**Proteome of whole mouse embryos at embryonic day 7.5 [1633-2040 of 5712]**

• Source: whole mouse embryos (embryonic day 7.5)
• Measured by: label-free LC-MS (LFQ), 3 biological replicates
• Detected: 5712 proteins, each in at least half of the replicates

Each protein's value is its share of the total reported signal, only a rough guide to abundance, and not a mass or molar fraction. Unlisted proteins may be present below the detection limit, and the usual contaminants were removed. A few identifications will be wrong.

Symbol	Amount (ppm)
Emd	71
Pdxdc1	71
Atp6v1g1	71
Cenpf	71
Zmynd8	71
Heatr3	71
Atxn2	71
Ptpn23	71
Rsf1	71
Ints3	71
Nes	71
Urb1	71
Enah	70
Nol10	70
Cwc15	70
Crk	70
Vta1	70
Atp6v0d1	70
Atl2	70
Srrm1	70
Get4	70
Brat1	70
Oga	70
Lsm6	70
Clasp2	70
Msi1	70
Exosc9	70
Usp48	70
Alad	69
Znf207	69
Pald1	69
Grsf1	69
Atad5	69
Cab39	69
Cyb5a	69
Jup	69
Sh3bgrl	69
Ptcd3	69
Rras2	69
Sec23a	68
Grn	68
Rexo4	68
Smarcad1	68
Pmpcb	68
Nup88	68
Zwint	68
Plxnb2	68
Msto1	68
Dnttip2	68
Atp5if1	68
Akr7a2	68
Dazap1	68
Ehd4	67
Cgn	67
Q7TS98	67
Cstf1	67
Gar1	67
Nup43	67
Ttc27	67
Emc1	67
As3mt	67
Nisch	67
Dap3	67
Tle3	67
Ndufa12	67
Ctsh	66
Paf1	66
Smndc1	66
Nsmce4a	66
Dhx8	66
Nudcd2	66
Chchd2	66
Ptk2	66
Dnajb1	66
Phf6	66
Ehmt1	66
Gapvd1	66
Fam50a	66
Nop10	66
Aldob	66
Pogz	66
Atp1b1	66
M6pr	66
Hbb-b2	65
Mak16	65
Fbln1	65
Pcbp4	65
Gcc2	65
Ppp1cc	65
Mettl16	65
Ppp6c	65
Yap1	65
Por	65
Bola2	65
Ctsa	65
Erp29	64
Xrcc6	64
Psme4	64
Mrfap1	64
P4ha2	64
Herc4	64
Prkaca	64
Spag7	64
Rprd1b	64
Plcg1	64
Ubxn7	64
Tacc3	64
Pnpt1	64
Scrib	64
Fkbp2	64
Dpp4	63
Zcchc3	63
Nipsnap1	63
Znf326	63
Slk	63
Pop1	63
Akr1b10	63
Ilk	63
Wapl	63
Fam98a	63
Ppme1	63
Mrps30	63
Crabp2	63
Pcm1	63
Lsm2	63
Cops7a	63
Elp4	62
Ppm1b	62
Nsd2	62
Trmt2a	62
Pin4	62
Zc3h11a	62
Apoa4	62
Tbcd	62
Srsf10	62
Col4a1	62
Rad21	62
Hmbs	62
Nol7	61
1810009A15Rik	61
Kif20b	61
Qrich1	61
Smad4	61
Pex6	61
Cisd2	61
Ythdf1	61
Vat1	61
Tsnax	61
Ppwd1	61
Ca14	61
Adrm1	60
Atp6v1h	60
Ublcp1	60
Erc1	60
Dnaaf5	60
Lin7c	60
Lsm14a	60
Armc10	60
Csrp2	60
Rbm12b2/Rbm12b1	60
Cmpk1	60
Gtf2b	60
Arid3b	60
Amt	60
Srsf11	60
Anapc7	60
Nln	60
Ergic1	60
Ppan	60
Stt3b	59
Pc	59
Znf622	59
Pkn2	59
Sfr1	59
Ptpa	59
Rbm19	59
Acadm	59
Ociad1	59
Tmed7	59
Pmm2	59
Vps4b	59
Dnajb11	59
Mcts1	59
Pno1	59
Mms19	59
Psmd9	59
Anln	59
Fbxo30	59
Cnn2	59
Snx12	58
Kntc1	58
Ap3m1	58
Hirip3	58
Psme2	58
Ppp6r3	58
Sltm	58
Nudt16l1	58
Cald1	58
Epb41l3	58
Txndc12	58
Ash2l	58
Polr1b	58
Rdh11	58
Ilkap	58
Rcl1	58
Opa1	58
Vps26a	58
Spout1	58
Kif3b	58
Cnot9	58
Gng5	57
Igh	57
Cpt2	57
Haus4	57
Smyd5	57
Crkl	57
Aldh16a1	57
Wnk1	57
Gm45927	57
Wbp2	57
Ndufa13	57
Gatad2b	57
Lsg1	57
Mycbp	57
Cbl	56
Aamp	56
Ccdc124	56
Fkbp8	56
Scpep1	56
Fam162a	56
Chd7	56
Iqgap2	56
Gbf1	56
Ngdn	56
Nudcd1	56
Mia3	56
Atox1	56
Mlec	56
Cxadr	56
Stx12	56
Tubb2b	56
Nemf	56
Dsg2	55
Gstm5	55
Ddx50	55
Hmga2	55
Thada	55
Usp4	55
Cdk2	55
Atf7ip	55
Nle1	55
Ivd	55
Gtf2e1	55
Incenp	55
Phrf1	55
Ubl5	55
Usp19	55
Idh3g	55
Ctdp1	54
Rbx1	54
Timeless	54
Smc5	54
Ascc3	54
Nup210	54
Lims1	54
Wdr74	54
Prp4k	54
Klhdc4	54
Gnl3l	54
Dctpp1	54
Tbc1d13	54
Ppp4c	54
Cdc16	54
Gemin4	54
Gpx1	54
Fbxo22	54
Osgep	54
Mkln1	54
Tm9sf4	53
Gna11	53
Noc3l	53
Eif2d	53
Zmpste24	53
Efl1	53
Nipbl	53
Tmed2	53
Frem2	53
Otud4	53
Phlda2	53
Aspscr1	53
Eny2	53
Tes	53
Bcl2l13	53
Stau1	53
Exosc6	53
Sirt1	53
Znrd2	53
Chaf1b	53
Clpp	53
Prrc2b	52
Sall2	52
Igbp1	52
Surf6	52
Psmg2	52
Mapk14	52
Ykt6	52
Plpbp	52
Gtpbp1	52
Sec22b	52
Kif22	52
Dnajc11	52
Sod2	52
Sri	52
Fip1l1	52
Hsd17b11	52
Brd3	52
Pdcl3	52
Clip1	52
Raf1	52
Seh1l	52
Klc1	52
Rai14	52
Prim1	52
Pck2	52
Dhrs4	51
Gpc3	51
Hbs1l	51
Chd8	51
Csrp1	51
Wiz	51
H1f10	51
Idi1	51
Fbxw8	51
Bptf	51
Rps6ka1	51
Upp1	51
Ndufv2	51
Pym1	51
Ppip5k2	51
Rpp30	51
Gsta4	51
Cisd1	51
Dlg1	51
Kifc1	51
Ylpm1	51
Sec24b	50
Cryz	50
Ptms	50
Nop9	50
Adpgk	50
Mtor	50
Aarsd1	50
Nmd3	50
Edc3	50
Rnaseh2a	50
gag-pol	50
Phax	50
Iars2	50
Tpd52	50
Dido1	50
Bax	50
RtcA	50
Slc25a22	50
Cnot3	50
Tm9sf2	50
Ptpn1	50
Mlh1	50
Tbl2	50
Eif4g3	50
Luzp1	50
Urb2	50
Yars2	49
Ralb	49
Dynlt1	49
Denr	49
Kat7	49
Mapk3	49
Pcnt	49
Mrps27	49
Cdk7	49
Swap70	49
Polr3a	49
Ist1	49
Dhx38	49
Ccdc25	49
Mrpl1	49
Racgap1	49
Myh14	49
Rprd1a	49
Lancl2	49
Zranb2	49
Arpc5l	49
Csnk2a2	49
Exosc2	49
Ints9	49
Nudcd3	49
Iws1	49
Lypla1	49
Ppp4r2	49
Mtr	49
Mfap1b/Mfap1a	49
Nxf7	48
Dna2	48
Cth	48
Prpf38a	48
Arl3	48
Xrcc1	48
Zc3h18	48